P4HA1, Prolyl 4-hydroxylase subunit alpha-1, Gallus gallus

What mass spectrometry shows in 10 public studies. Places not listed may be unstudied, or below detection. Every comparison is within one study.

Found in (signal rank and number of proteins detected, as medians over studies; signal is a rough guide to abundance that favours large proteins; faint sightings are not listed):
- embryonic fibroblasts: #100 of 2300 (1 study)
- skeletal muscle: #150 of 1000 (1 study)
- midbrain: #820 of 5800 (1 study)
- chondrogenic micromass culture: #1100 of 5900 (1 study)
- bursa of Fabricius (Gallus gallus with Reticuloendotheliosis virus): #1500 of 5600 (1 study)
- DT40 cells: #1700 of 5100 (2 studies, 1100 to 2400)
- brain: #2300 of 6300 (1 study)
- liver: #2100 of 3300 (2 studies, 650 to 3600)

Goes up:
- day 15 vs day 1 of chondrogenic culture — chondrogenic micromass cultures from chicken embryonic limb bud chondroprogenitor cells — 13× (n=3)
- day 6 vs day 1 of chondrogenic culture — chondrogenic micromass cultures from chicken embryonic limb bud chondroprogenitor cells — 3.9× (n=3)

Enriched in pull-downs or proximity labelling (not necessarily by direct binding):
- anti-GFP pull-down of PCM1-GFP vs IgG control pull-down, in STIL knockout cells — pull-downs of centriolar satellites from sucrose gradient fractions of chicken STIL knockout DT40 cells expressing PCM1-GFP — 6.7× (n=4)

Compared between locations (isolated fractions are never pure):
- migrasomes (collagen) vs cell body — Gallus gallus embryo cells — 3.5× higher (n=3)
- migrasomes (trypsin) vs cell body — Gallus gallus embryo cells — 2.9× higher (n=2)